== SLC25A6 ADP/ATP translocase 3 in Sus scrofa ==

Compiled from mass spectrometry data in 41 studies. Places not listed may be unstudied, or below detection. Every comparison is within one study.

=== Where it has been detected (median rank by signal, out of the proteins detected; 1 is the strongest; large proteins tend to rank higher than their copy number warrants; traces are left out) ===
kidney | rank 15 of 3300 (1 study)
proximal colon | rank 34 of 3500 (1 study)
cecum | rank 48 of 3500 (1 study)
distal colon | rank 49 of 3200 (1 study)
anterior pituitary cells | rank 82 of 6400 (1 study)
longissimus dorsi muscle | rank 87 of 5100 (1 study)
glomerulus | rank 47 of 1400 (1 study)
caudate nucleus | rank 92 of 5100 (1 study)
duodenum | rank 96 of 3500 (1 study)
muscle satellite cells | rank 93 of 2700 (1 study)
stomach fundus | rank 100 of 2400 (1 study)
pancreatic ductal organoids | rank 200 of 8300 (1 study)
stomach pylorus | rank 130 of 3000 (1 study)
jejunum | rank 140 of 3500 (1 study)
maxillary alveolar bone | rank 55 of 430 (1 study)
cerebral cortex | rank 180 of 4600 (1 study)
oocytes | rank 110 of 1700 (1 study)
mandibular alveolar bone | rank 65 of 400 (1 study)
sperm | rank 190 of 1800 (1 study)
ileum | rank 260 of 3300 (1 study)
sperm | rank 200 of 1700 (1 study)
jejunum | rank 180 of 1300 (1 study)
jejunum (Sus scrofa domesticus with Porcine epidemic diarrhea virus) | rank 180 of 1300 (1 study)
granulosa cells | rank 320 of 3700 (2 studies, 160 to 480)
breast | rank 280 of 2200 (1 study)
bladder urothelium | rank 160 of 490 (1 study)
heart left ventricle | rank 370 of 2400 (2 studies, 210 to 520)
lung | rank 520 of 4600 (1 study)
IPEC-J2 cells (Sus scrofa with Salmonella enterica) | rank 370 of 2100 (1 study)
endometrium | rank 590 of 5100 (1 study)
lung | rank 540 of 4200 (2 studies, 50 to 1000)
heart | rank 390 of 1700 (1 study)
liver | rank 630 of 3700 (2 studies, 310 to 940)
pancreas | rank 840 of 6500 (2 studies, 270 to 1400)
IPEC-J2 cells | rank 480 of 2000 (1 study)
heart | rank 430 of 1400 (1 study)
skeletal muscle (upper arm) | rank 490 of 1600 (1 study)
skeletal muscle (thigh) | rank 530 of 1700 (1 study)
pituitary gland | rank 1000 of 6400 (1 study)
triceps brachii muscle | rank 500 of 950 (1 study)
airway leukocytes | rank 820 of 2400 (1 study)
biceps femoris muscle | rank 520 of 910 (1 study)
skeletal muscle | rank 810 of 2100 (3 studies, 520 to 1000)
lung upper lobe | rank 980 of 2900 (1 study)
blood plasma | rank 600 of 1000 (1 study)
adenohypophysis | rank 970 of 2600 (1 study)
lung lower lobe | rank 1100 of 3200 (1 study)
vocal fold | rank 1100 of 1600 (1 study)
artery | rank 1300 of 2100 (1 study)

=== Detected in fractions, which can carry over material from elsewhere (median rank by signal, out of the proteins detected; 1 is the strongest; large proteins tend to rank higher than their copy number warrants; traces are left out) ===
gastric parietal cells, stimulation-associated vesicles | rank 5 of 2400 (1 study)
gastric parietal cells, tubulovesicles | rank 12 of 2400 (1 study)
stomach, decellularized extracellular matrix | rank 51 of 660 (1 study)
stomach, extracellular matrix | rank 110 of 560 (1 study)
small intestine, decellularized extracellular matrix | rank 130 of 730 (1 study)
breast, decellularized extracellular matrix | rank 180 of 1300 (1 study)
small intestine, extracellular matrix | rank 180 of 700 (1 study)
liver, microsomes | rank 480 of 1800 (1 study)

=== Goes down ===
360 days vs 60 days of age [backfat of Ningxiang barrow pigs]: 1.3-fold (n=3)
6 months vs 0 months old, large-body Lijiang pigs [longissimus dorsi muscle of large-body Lijiang pigs]: 2.1-fold (n=3)
6 months vs 0 months old, small-body Lijiang pigs [longissimus dorsi muscle of small-body Lijiang pigs]: 1.7-fold (n=3)